**Cricetulus griseus I79_022702 ATP-dependent RNA helicase DDX19A [G3IG25]**

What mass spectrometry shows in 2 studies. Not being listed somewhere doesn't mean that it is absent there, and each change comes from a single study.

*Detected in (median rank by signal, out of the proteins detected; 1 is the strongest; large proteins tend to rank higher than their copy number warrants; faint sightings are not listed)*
• CHO cells: no. 820 of 1200 (1 study)

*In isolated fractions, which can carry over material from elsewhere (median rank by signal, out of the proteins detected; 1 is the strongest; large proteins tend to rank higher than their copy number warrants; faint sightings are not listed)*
• CHO cells, subcellular fractions pooled: no. 840 of 4600 (1 study)

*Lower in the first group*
• concentrated feed (hyperosmolality) vs control medium addition, day 8, in CHO DP-12 cells in fed-batch suspension culture, day 8: 2.8-fold (n=4)